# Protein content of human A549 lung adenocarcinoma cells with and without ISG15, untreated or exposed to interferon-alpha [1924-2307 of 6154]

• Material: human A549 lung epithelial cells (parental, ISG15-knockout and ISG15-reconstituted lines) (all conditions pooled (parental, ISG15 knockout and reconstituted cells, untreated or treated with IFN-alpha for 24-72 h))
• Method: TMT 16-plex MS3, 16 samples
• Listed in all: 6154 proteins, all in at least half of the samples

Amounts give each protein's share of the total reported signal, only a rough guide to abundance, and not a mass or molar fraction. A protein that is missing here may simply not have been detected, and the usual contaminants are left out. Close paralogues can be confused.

• MUC5AC (Mucin-5AC)  130 ppm
• PTPN11 (Tyrosine-protein phosphatase non-receptor type 11)  130 ppm
• CDV3 (Protein CDV3 homolog)  130 ppm
• DENND4C (DENN domain-containing protein 4C)  130 ppm
• NVL (Nuclear valosin-containing protein-like)  130 ppm
• CD55 (Complement decay-accelerating factor)  130 ppm
• ZRANB2 (Zinc finger Ran-binding domain-containing protein 2)  130 ppm
• PPM1B (Protein phosphatase 1B)  130 ppm
• USP15 (Ubiquitin carboxyl-terminal hydrolase 15)  130 ppm
• GATD3 (Glutamine amidotransferase-like class 1 domain-containing protein 3, mitochondrial)  130 ppm
• NCOA7 (Nuclear receptor coactivator 7)  130 ppm
• NSRP1 (Nuclear speckle splicing regulatory protein 1)  130 ppm
• SRSF11 (Serine/arginine-rich splicing factor 11)  130 ppm
• OTUB1 (Ubiquitin thioesterase OTUB1)  130 ppm
• CHMP5 (Charged multivesicular body protein 5)  130 ppm
• NT5E (5'-nucleotidase)  130 ppm
• RECQL5 (ATP-dependent DNA helicase Q5)  130 ppm
• ADRM1 (Proteasomal ubiquitin receptor ADRM1)  130 ppm
• BAG3 (BAG family molecular chaperone regulator 3)  130 ppm
• PAK4 (Serine/threonine-protein kinase PAK 4)  130 ppm
• PREP (Prolyl endopeptidase)  130 ppm
• PAPSS1 (Bifunctional 3'-phosphoadenosine 5'-phosphosulfate synthase 1)  130 ppm
• CLPP (ATP-dependent Clp protease proteolytic subunit, mitochondrial)  130 ppm
• SFXN3 (Sideroflexin-3)  130 ppm
• RBM15 (RNA-binding protein 15)  130 ppm
• PDIA5 (Protein disulfide-isomerase A5)  130 ppm
• XRN1 (5'-3' exoribonuclease 1)  130 ppm
• CHTOP (Chromatin target of PRMT1 protein)  130 ppm
• MORC2 (ATPase MORC2)  130 ppm
• POP1 (Ribonucleases P/MRP protein subunit POP1)  130 ppm
• MAT2B (Methionine adenosyltransferase 2 subunit beta)  130 ppm
• SEPTIN10 (Septin-10)  130 ppm
• MRPS35 (Small ribosomal subunit protein mS35)  130 ppm
• PTPA (Serine/threonine-protein phosphatase 2A activator)  130 ppm
• KLC2 (Kinesin light chain 2)  130 ppm
• CPT1A (Carnitine O-palmitoyltransferase 1, liver isoform)  130 ppm
• RAE1 (mRNA export factor RAE1)  130 ppm
• LARS2 (Leucine--tRNA ligase, mitochondrial)  130 ppm
• NAP1L4 (Nucleosome assembly protein 1-like 4)  130 ppm
• MCTS1 (Malignant T-cell-amplified sequence 1)  130 ppm
• STAT6 (Signal transducer and activator of transcription 6)  130 ppm
• ARGLU1 (Arginine and glutamate-rich protein 1)  130 ppm
• DNAJC19 (Mitochondrial import inner membrane translocase subunit TIM14)  130 ppm
• HMMR (Hyaluronan mediated motility receptor)  130 ppm
• PAF1 (RNA polymerase II-associated factor 1 homolog)  130 ppm
• PITPNA (Phosphatidylinositol transfer protein alpha isoform)  130 ppm
• PIR (Pirin)  130 ppm
• MRPL58 (Large ribosomal subunit protein mL62)  130 ppm
• USP39 (Ubiquitin carboxyl-terminal hydrolase 39)  130 ppm
• MRPL46 (Large ribosomal subunit protein mL46)  130 ppm
• H2AC21 (Histone H2A type 2-B)  130 ppm
• PLOD1 (Procollagen-lysine,2-oxoglutarate 5-dioxygenase 1)  130 ppm
• GOLIM4 (Golgi integral membrane protein 4)  130 ppm
• OGFR (Opioid growth factor receptor)  130 ppm
• NPTN (Neuroplastin)  130 ppm
• CD99 (CD99 antigen)  130 ppm
• RPL7L1 (Ribosomal protein uL30-like)  130 ppm
• H1-4 (Histone H1.4)  130 ppm
• RNPS1 (RNA-binding protein with serine-rich domain 1)  130 ppm
• XPNPEP1 (Xaa-Pro aminopeptidase 1)  130 ppm
• ETHE1 (Persulfide dioxygenase ETHE1, mitochondrial)  130 ppm
• IL18 (Interleukin-18)  130 ppm
• MDC1 (Mediator of DNA damage checkpoint protein 1)  130 ppm
• ARFGAP3 (ADP-ribosylation factor GTPase-activating protein 3)  130 ppm
• DCBLD2 (Discoidin, CUB and LCCL domain-containing protein 2)  130 ppm
• SLMAP (Sarcolemmal membrane-associated protein)  130 ppm
• HINT1 (Adenosine 5'-monophosphoramidase HINT1)  130 ppm
• NDUFC2 (NADH dehydrogenase [ubiquinone] 1 subunit C2)  130 ppm
• CD59 (CD59 glycoprotein)  130 ppm
• DDX31 (ATP-dependent DNA helicase DDX31)  130 ppm
• ACTL6A (Actin-like protein 6A)  130 ppm
• MRPL53 (Large ribosomal subunit protein mL53)  130 ppm
• KDM1A (Lysine-specific histone demethylase 1A)  130 ppm
• YKT6 (Synaptobrevin homolog YKT6)  130 ppm
• PTRH2 (Peptidyl-tRNA hydrolase 2, mitochondrial)  130 ppm
• POLDIP2 (Polymerase delta-interacting protein 2)  130 ppm
• RFC3 (Replication factor C subunit 3)  130 ppm
• FHOD1 (FH1/FH2 domain-containing protein 1)  130 ppm
• RBMS2 (RNA-binding motif, single-stranded-interacting protein 2)  130 ppm
• NRDC (Nardilysin)  130 ppm
• DHX33 (ATP-dependent RNA helicase DHX33)  130 ppm
• RPS6KA3 (Ribosomal protein S6 kinase alpha-3)  130 ppm
• SREK1 (Splicing regulatory glutamine/lysine-rich protein 1)  130 ppm
• PPP1R8 (Nuclear inhibitor of protein phosphatase 1)  130 ppm
• MRPS23 (Small ribosomal subunit protein mS23)  130 ppm
• PHF6 (PHD finger protein 6)  130 ppm
• DCUN1D1 (DCN1-like protein 1)  130 ppm
• PPP2R2A (Serine/threonine-protein phosphatase 2A 55 kDa regulatory subunit B alpha isoform)  130 ppm
• UBAP2 (Ubiquitin-associated protein 2)  130 ppm
• ZNF609 (Zinc finger protein 609)  130 ppm
• RPS26 (Small ribosomal subunit protein eS26)  130 ppm
• STIM1 (Stromal interaction molecule 1)  130 ppm
• SH2D4A (SH2 domain-containing protein 4A)  130 ppm
• STUB1 (E3 ubiquitin-protein ligase CHIP)  130 ppm
• ELMO2 (Engulfment and cell motility protein 2)  130 ppm
• GALNT7 (N-acetylgalactosaminyltransferase 7)  130 ppm
• RP2 (Protein XRP2)  130 ppm
• MRPL24 (Large ribosomal subunit protein uL24m)  130 ppm
• SRC (Proto-oncogene tyrosine-protein kinase Src)  130 ppm
• ERGIC3 (Endoplasmic reticulum-Golgi intermediate compartment protein 3)  130 ppm
• PTGFRN (Prostaglandin F2 receptor negative regulator)  130 ppm
• SNX12 (Sorting nexin-12)  130 ppm
• SEC13 (Protein SEC13 homolog)  130 ppm
• PWP2 (Periodic tryptophan protein 2 homolog)  130 ppm
• PBDC1 (Protein PBDC1)  130 ppm
• KNTC1 (Kinetochore-associated protein 1)  130 ppm
• SMARCE1 (SWI/SNF-related matrix-associated actin-dependent regulator of chromatin subfamily E member 1)  130 ppm
• CREBBP (CREB-binding protein)  130 ppm
• AIP (AH receptor-interacting protein)  130 ppm
• ANAPC7 (Anaphase-promoting complex subunit 7)  130 ppm
• XAB2 (Pre-mRNA-splicing factor SYF1)  130 ppm
• MRPS5 (Small ribosomal subunit protein uS5m)  130 ppm
• PLRG1 (Pleiotropic regulator 1)  130 ppm
• MINK1 (Misshapen-like kinase 1)  130 ppm
• ARHGEF7 (Rho guanine nucleotide exchange factor 7)  130 ppm
• PGAM5 (Serine/threonine-protein phosphatase PGAM5, mitochondrial)  130 ppm
• GTF2F1 (General transcription factor IIF subunit 1)  130 ppm
• MED16 (Mediator of RNA polymerase II transcription subunit 16)  130 ppm
• RMDN1 (Regulator of microtubule dynamics protein 1)  130 ppm
• TOR1A (Torsin-1A)  120 ppm
• NFKB1 (Nuclear factor NF-kappa-B p105 subunit)  120 ppm
• SPEN (Msx2-interacting protein)  120 ppm
• GTF2E2 (Transcription initiation factor IIE subunit beta)  120 ppm
• PSMB10 (Proteasome subunit beta type-10)  120 ppm
• RBM34 (RNA-binding protein 34)  120 ppm
• GRN (Progranulin)  120 ppm
• FXR2 (RNA-binding protein FXR2)  120 ppm
• BANF1 (Barrier-to-autointegration factor)  120 ppm
• NUCKS1 (Nuclear ubiquitous casein and cyclin-dependent kinase substrate 1)  120 ppm
• CLASP1 (CLIP-associating protein 1)  120 ppm
• SEC62 (Translocation protein SEC62)  120 ppm
• CACNA2D1 (Voltage-dependent calcium channel subunit alpha-2/delta-1)  120 ppm
• UBR7 (Putative E3 ubiquitin-protein ligase UBR7)  120 ppm
• CENPV (Centromere protein V)  120 ppm
• HARS2 (Histidine--tRNA ligase, mitochondrial)  120 ppm
• PHAX (Phosphorylated adapter RNA export protein)  120 ppm
• HELLS (Lymphoid-specific helicase)  120 ppm
• CPLX2 (Complexin-2)  120 ppm
• UTP15 (U3 small nucleolar RNA-associated protein 15 homolog)  120 ppm
• FDPS (Farnesyl pyrophosphate synthase)  120 ppm
• SH3GL1 (Endophilin-A2)  120 ppm
• RAB11FIP1 (Rab11 family-interacting protein 1)  120 ppm
• ME3 (NADP-dependent malic enzyme, mitochondrial)  120 ppm
• OAT (Ornithine aminotransferase, mitochondrial)  120 ppm
• PTMA (Prothymosin alpha)  120 ppm
• HERC2 (E3 ubiquitin-protein ligase HERC2)  120 ppm
• GLA (Alpha-galactosidase A)  120 ppm
• TMEM209 (Transmembrane protein 209)  120 ppm
• HDAC1 (Histone deacetylase 1)  120 ppm
• NDUFB6 (NADH dehydrogenase [ubiquinone] 1 beta subcomplex subunit 6)  120 ppm
• NT5DC1 (5'-nucleotidase domain-containing protein 1)  120 ppm
• UBE2K (Ubiquitin-conjugating enzyme E2 K)  120 ppm
• ANKLE2 (Ankyrin repeat and LEM domain-containing protein 2)  120 ppm
• REPS1 (RalBP1-associated Eps domain-containing protein 1)  120 ppm
• WDR82 (WD repeat-containing protein 82)  120 ppm
• CLGN (Calmegin)  120 ppm
• SPCS3 (Signal peptidase complex subunit 3)  120 ppm
• CHMP4A (Charged multivesicular body protein 4a)  120 ppm
• ABHD12 (Lysophosphatidylserine lipase ABHD12)  120 ppm
• GRIPAP1 (GRIP1-associated protein 1)  120 ppm
• NDUFB7 (NADH dehydrogenase [ubiquinone] 1 beta subcomplex subunit 7)  120 ppm
• PBXIP1 (Pre-B-cell leukemia transcription factor-interacting protein 1)  120 ppm
• DNAJA3 (DnaJ homolog subfamily A member 3, mitochondrial)  120 ppm
• POLR1B (DNA-directed RNA polymerase I subunit RPA2)  120 ppm
• FAF2 (FAS-associated factor 2)  120 ppm
• RAD21 (Double-strand-break repair protein rad21 homolog)  120 ppm
• CDKN2AIP (CDKN2A-interacting protein)  120 ppm
• SMNDC1 (Survival of motor neuron-related-splicing factor 30)  120 ppm
• TRANK1 (TPR and ankyrin repeat-containing protein 1)  120 ppm
• ATXN10 (Ataxin-10)  120 ppm
• STX4 (Syntaxin-4)  120 ppm
• AUP1 (Lipid droplet-regulating VLDL assembly factor AUP1)  120 ppm
• BPNT1 (3'(2'),5'-bisphosphate nucleotidase 1)  120 ppm
• EPN1 (Epsin-1)  120 ppm
• ATP2C1 (Calcium-transporting ATPase type 2C member 1)  120 ppm
• ALDH3B1 (Aldehyde dehydrogenase family 3 member B1)  120 ppm
• PHIP (PH-interacting protein)  120 ppm
• SLC4A2 (Anion exchange protein 2)  120 ppm
• NIPBL (Nipped-B-like protein)  120 ppm
• STMN2 (Stathmin-2)  120 ppm
• PRRC1 (Protein PRRC1)  120 ppm
• HMGN5 (High mobility group nucleosome-binding domain-containing protein 5)  120 ppm
• PNPLA6 (Patatin-like phospholipase domain-containing protein 6)  120 ppm
• PURA (Transcriptional activator protein Pur-alpha)  120 ppm
• NDUFS6 (NADH dehydrogenase [ubiquinone] iron-sulfur protein 6, mitochondrial)  120 ppm
• FAS (Tumor necrosis factor receptor superfamily member 6)  120 ppm
• MRPS7 (Small ribosomal subunit protein uS7m)  120 ppm
• CHAF1A (Chromatin assembly factor 1 subunit A)  120 ppm
• DHCR7 (7-dehydrocholesterol reductase)  120 ppm
• MPHOSPH6 (M-phase phosphoprotein 6)  120 ppm
• GPKOW (G-patch domain and KOW motifs-containing protein)  120 ppm
• VTA1 (Vacuolar protein sorting-associated protein VTA1 homolog)  120 ppm
• TMTC3 (Protein O-mannosyl-transferase TMTC3)  120 ppm
• MPI (Mannose-6-phosphate isomerase)  120 ppm
• LSS (Lanosterol synthase)  120 ppm
• YTHDC2 (3'-5' RNA helicase YTHDC2)  120 ppm
• FKBP3 (Peptidyl-prolyl cis-trans isomerase FKBP3)  120 ppm
• PCF11 (Pre-mRNA cleavage complex 2 protein Pcf11)  120 ppm
• ARL8B (ADP-ribosylation factor-like protein 8B)  120 ppm
• PPIL1 (Peptidyl-prolyl cis-trans isomerase-like 1)  120 ppm
• STAMBP (STAM-binding protein)  120 ppm
• SRFBP1 (Serum response factor-binding protein 1)  120 ppm
• RPF2 (Ribosome production factor 2 homolog)  120 ppm
• PHC3 (Polyhomeotic-like protein 3)  120 ppm
• ARF5 (ADP-ribosylation factor 5)  120 ppm
• ZNF207 (BUB3-interacting and GLEBS motif-containing protein ZNF207)  120 ppm
• NAA10 (N-alpha-acetyltransferase 10)  120 ppm
• ADAM17 (Disintegrin and metalloproteinase domain-containing protein 17)  120 ppm
• CAAP1 (Caspase activity and apoptosis inhibitor 1)  120 ppm
• CDK1 (Cyclin-dependent kinase 1)  120 ppm
• SCD (Stearoyl-CoA desaturase)  120 ppm
• PPP1CB (Serine/threonine-protein phosphatase PP1-beta catalytic subunit)  120 ppm
• HEBP1 (Heme-binding protein 1)  120 ppm
• KANK2 (KN motif and ankyrin repeat domain-containing protein 2)  120 ppm
• MRPL10 (Large ribosomal subunit protein uL10m)  120 ppm
• PPP4R3B (Serine/threonine-protein phosphatase 4 regulatory subunit 3B)  120 ppm
• RPA3 (Replication protein A 14 kDa subunit)  120 ppm
• RELA (Transcription factor p65)  120 ppm
• CMAS (N-acylneuraminate cytidylyltransferase)  120 ppm
• RAB21 (Ras-related protein Rab-21)  120 ppm
• FAU (Ubiquitin-like FUBI-ribosomal protein eS30 fusion protein)  120 ppm
• HMGCS1 (Hydroxymethylglutaryl-CoA synthase, cytoplasmic)  120 ppm
• SEC24D (Protein transport protein Sec24D)  120 ppm
• CCDC25 (Coiled-coil domain-containing protein 25)  120 ppm
• FKBP2 (Peptidyl-prolyl cis-trans isomerase FKBP2)  120 ppm
• DHRS4 (Dehydrogenase/reductase SDR family member 4)  120 ppm
• ARHGAP17 (Rho GTPase-activating protein 17)  120 ppm
• DYNLL2 (Dynein light chain 2, cytoplasmic)  120 ppm
• TMCO1 (Calcium load-activated calcium channel)  120 ppm
• THOP1 (Thimet oligopeptidase)  120 ppm
• SCPEP1 (Retinoid-inducible serine carboxypeptidase)  120 ppm
• PITPNB (Phosphatidylinositol transfer protein beta isoform)  120 ppm
• EP400 (E1A-binding protein p400)  120 ppm
• FOXK2 (Forkhead box protein K2)  120 ppm
• DFFA (DNA fragmentation factor subunit alpha)  120 ppm
• CSTF1 (Cleavage stimulation factor subunit 1)  120 ppm
• RIDA (2-iminobutanoate/2-iminopropanoate deaminase)  120 ppm
• COG6 (Conserved oligomeric Golgi complex subunit 6)  120 ppm
• EXOC6 (Exocyst complex component 6)  120 ppm
• AKT2 (RAC-beta serine/threonine-protein kinase)  120 ppm
• MT2A (Metallothionein-2)  120 ppm
• RFC4 (Replication factor C subunit 4)  120 ppm
• TIMM8A (Mitochondrial import inner membrane translocase subunit Tim8 A)  120 ppm
• LLGL2 (LLGL scribble cell polarity complex component 2)  120 ppm
• NECTIN2 (Nectin-2)  120 ppm
• CLIC4 (Chloride intracellular channel protein 4)  120 ppm
• ASPSCR1 (Tether containing UBX domain for GLUT4)  120 ppm
• NUDCD1 (NudC domain-containing protein 1)  120 ppm
• SNRPB2 (U2 small nuclear ribonucleoprotein B'')  120 ppm
• RETSAT (All-trans-retinol 13,14-reductase)  120 ppm
• ODR4 (Protein odr-4 homolog)  120 ppm
• INTS1 (Integrator complex subunit 1)  120 ppm
• TMED5 (Transmembrane emp24 domain-containing protein 5)  120 ppm
• CHP1 (Calcineurin B homologous protein 1)  120 ppm
• CD2BP2 (CD2 antigen cytoplasmic tail-binding protein 2)  120 ppm
• TMX2 (Thioredoxin-related transmembrane protein 2)  120 ppm
• TAOK1 (Serine/threonine-protein kinase TAO1)  120 ppm
• PPP4R3A (Serine/threonine-protein phosphatase 4 regulatory subunit 3A)  120 ppm
• MARCKSL1 (MARCKS-related protein)  120 ppm
• SLFN5 (Schlafen family member 5)  120 ppm
• BIRC6 (Dual E2 ubiquitin-conjugating enzyme/E3 ubiquitin-protein ligase BIRC6)  120 ppm
• KIDINS220 (Kinase D-interacting substrate of 220 kDa)  120 ppm
• NDUFS3 (NADH dehydrogenase [ubiquinone] iron-sulfur protein 3, mitochondrial)  120 ppm
• NUB1 (NEDD8 ultimate buster 1)  120 ppm
• BCAS2 (Pre-mRNA-splicing factor SPF27)  120 ppm
• PFKFB3 (6-phosphofructo-2-kinase/fructose-2,6-bisphosphatase 3)  120 ppm
• TRIM16 (Tripartite motif-containing protein 16)  120 ppm
• TM9SF4 (Transmembrane 9 superfamily member 4)  120 ppm
• MICU2 (Calcium uptake protein 2, mitochondrial)  110 ppm
• YTHDF2 (YTH domain-containing family protein 2)  110 ppm
• MRPL40 (Large ribosomal subunit protein mL40)  110 ppm
• DNAJC1 (DnaJ homolog subfamily C member 1)  110 ppm
• DNAJC3 (DnaJ homolog subfamily C member 3)  110 ppm
• INTS14 (Integrator complex subunit 14)  110 ppm
• APRT (Adenine phosphoribosyltransferase)  110 ppm
• VASP (Vasodilator-stimulated phosphoprotein)  110 ppm
• CC2D1B (Coiled-coil and C2 domain-containing protein 1B)  110 ppm
• FARSA (Phenylalanine--tRNA ligase alpha subunit)  110 ppm
• GPHN (Gephyrin)  110 ppm
• ALDH5A1 (Succinate-semialdehyde dehydrogenase, mitochondrial)  110 ppm
• MOGS (Mannosyl-oligosaccharide glucosidase)  110 ppm
• RAB1B (Ras-related protein Rab-1B)  110 ppm
• CDC40 (Pre-mRNA-processing factor 17)  110 ppm
• EPS15 (Epidermal growth factor receptor substrate 15)  110 ppm
• BSG (Basigin)  110 ppm
• TNFAIP2 (Tumor necrosis factor alpha-induced protein 2)  110 ppm
• PPP6R3 (Serine/threonine-protein phosphatase 6 regulatory subunit 3)  110 ppm
• ABLIM1 (Actin-binding LIM protein 1)  110 ppm
• CCDC22 (Coiled-coil domain-containing protein 22)  110 ppm
• ARID1B (AT-rich interactive domain-containing protein 1B)  110 ppm
• GOLM2 (Protein GOLM2)  110 ppm
• SCAMP3 (Secretory carrier-associated membrane protein 3)  110 ppm
• VRK2 (Serine/threonine-protein kinase VRK2)  110 ppm
• THYN1 (Thymocyte nuclear protein 1)  110 ppm
• WAPL (Wings apart-like protein homolog)  110 ppm
• SEC11A (Signal peptidase complex catalytic subunit SEC11A)  110 ppm
• NOL10 (Nucleolar protein 10)  110 ppm
• HEXA (Beta-hexosaminidase subunit alpha)  110 ppm
• MTPAP (Poly(A) RNA polymerase, mitochondrial)  110 ppm
• WDR5 (WD repeat-containing protein 5)  110 ppm
• NEDD8 (Ubiquitin-like protein NEDD8)  110 ppm
• DERA (Deoxyribose-phosphate aldolase)  110 ppm
• DENND10 (DENN domain-containing protein 10)  110 ppm
• FAM91A1 (Protein FAM91A1)  110 ppm
• GTPBP10 (GTP-binding protein 10)  110 ppm
• CCDC9 (Coiled-coil domain-containing protein 9)  110 ppm
• HEATR3 (HEAT repeat-containing protein 3)  110 ppm
• REXO2 (Oligoribonuclease, mitochondrial)  110 ppm
• FN1 (Fibronectin)  110 ppm
• RRAS2 (Ras-related protein R-Ras2)  110 ppm
• SRI (Sorcin)  110 ppm
• PHLDB2 (Pleckstrin homology-like domain family B member 2)  110 ppm
• NIPSNAP3A (Protein NipSnap homolog 3A)  110 ppm
• PDE4DIP (Myomegalin)  110 ppm
• PSMD9 (26S proteasome non-ATPase regulatory subunit 9)  110 ppm
• DYNLL1 (Dynein light chain 1, cytoplasmic)  110 ppm
• CCNK (Cyclin-K)  110 ppm
• SLC27A4 (Long-chain fatty acid transport protein 4)  110 ppm
• RBM19 (Probable RNA-binding protein 19)  110 ppm
• SRSF9 (Serine/arginine-rich splicing factor 9)  110 ppm
• BROX (BRO1 domain-containing protein BROX)  110 ppm
• MCCC1 (Methylcrotonoyl-CoA carboxylase subunit alpha, mitochondrial)  110 ppm
• TRIP13 (Pachytene checkpoint protein 2 homolog)  110 ppm
• SCO1 (Protein SCO1 homolog, mitochondrial)  110 ppm
• NDUFA7 (NADH dehydrogenase [ubiquinone] 1 alpha subcomplex subunit 7)  110 ppm
• THOC6 (THO complex subunit 6)  110 ppm
• TFG (Protein TFG)  110 ppm
• PTER (N-acetyltaurine hydrolase)  110 ppm
• PIGK (GPI-anchor transamidase)  110 ppm
• PELP1 (Proline-, glutamic acid- and leucine-rich protein 1)  110 ppm
• RFC2 (Replication factor C subunit 2)  110 ppm
• ZNF185 (Zinc finger protein 185)  110 ppm
• MCMBP (Mini-chromosome maintenance complex-binding protein)  110 ppm
• TRMT5 (tRNA (guanine(37)-N(1))-methyltransferase)  110 ppm
• MRPS25 (Small ribosomal subunit protein mS25)  110 ppm
• TMEM43 (Transmembrane protein 43)  110 ppm
• ENO2 (Gamma-enolase)  110 ppm
• EIF6 (Eukaryotic translation initiation factor 6)  110 ppm
• CPSF1 (Cleavage and polyadenylation specificity factor subunit 1)  110 ppm
• STK24 (Serine/threonine-protein kinase 24)  110 ppm
• GSK3A (Glycogen synthase kinase-3 alpha)  110 ppm
• PPP2R5D (Serine/threonine-protein phosphatase 2A 56 kDa regulatory subunit delta isoform)  110 ppm
• GRAMD1B (Protein Aster-B)  110 ppm
• LIMS1 (LIM and senescent cell antigen-like-containing domain protein 1)  110 ppm
• PRRC2B (Protein PRRC2B)  110 ppm
• SDCBP (Syntenin-1)  110 ppm
• MMUT (Methylmalonyl-CoA mutase, mitochondrial)  110 ppm
• CISD1 (CDGSH iron-sulfur domain-containing protein 1)  110 ppm
• INTS13 (Integrator complex subunit 13)  110 ppm
• PTPRF (Receptor-type tyrosine-protein phosphatase F)  110 ppm
• SLC35B2 (Adenosine 3'-phospho 5'-phosphosulfate transporter 1)  110 ppm
• RPL35 (Large ribosomal subunit protein uL29)  110 ppm
• MRPS6 (Small ribosomal subunit protein bS6m)  110 ppm
• ERCC6L (DNA excision repair protein ERCC-6-like)  110 ppm
• FTO (Alpha-ketoglutarate-dependent dioxygenase FTO)  110 ppm
• URI1 (Unconventional prefoldin RPB5 interactor 1)  110 ppm
• SCYL2 (SCY1-like protein 2)  110 ppm
• CSNK1A1 (Casein kinase I isoform alpha)  110 ppm
• C19orf53 (Leydig cell tumor 10 kDa protein homolog)  110 ppm
• HEATR5A (HEAT repeat-containing protein 5A)  110 ppm
• EXOC8 (Exocyst complex component 8)  110 ppm
• ARPC5L (Actin-related protein 2/3 complex subunit 5-like protein)  110 ppm
• CC2D1A (Coiled-coil and C2 domain-containing protein 1A)  110 ppm
• SLU7 (Pre-mRNA-splicing factor SLU7)  110 ppm
• MRPL13 (Large ribosomal subunit protein uL13m)  110 ppm
• ATP5ME (ATP synthase F(0) complex subunit e, mitochondrial)  110 ppm
• NELFB (Negative elongation factor B)  110 ppm
• COX6B1 (Cytochrome c oxidase subunit 6B1)  110 ppm
• PDXK (Pyridoxal kinase)  110 ppm
• WIZ (Protein Wiz)  110 ppm
• PLCB3 (1-phosphatidylinositol 4,5-bisphosphate phosphodiesterase beta-3)  110 ppm
• SNRPF (Small nuclear ribonucleoprotein F)  110 ppm
• ISCU (Iron-sulfur cluster assembly enzyme ISCU)  110 ppm
• GIT1 (ARF GTPase-activating protein GIT1)  110 ppm
• L2HGDH (L-2-hydroxyglutarate dehydrogenase, mitochondrial)  110 ppm
• GLYR1 (Cytokine-like nuclear factor N-PAC)  110 ppm
• PHKB (Phosphorylase b kinase regulatory subunit beta)  110 ppm
• RARS2 (Probable arginine--tRNA ligase, mitochondrial)  110 ppm
• RPS6KA1 (Ribosomal protein S6 kinase alpha-1)  110 ppm
• H1-2 (Histone H1.2)  110 ppm
• HLA-C (HLA class I histocompatibility antigen, C alpha chain)  110 ppm
• SYNPO (Synaptopodin)  110 ppm
• PRPSAP1 (Phosphoribosyl pyrophosphate synthase-associated protein 1)  110 ppm
• DHX16 (Pre-mRNA-splicing factor ATP-dependent RNA helicase DHX16)  110 ppm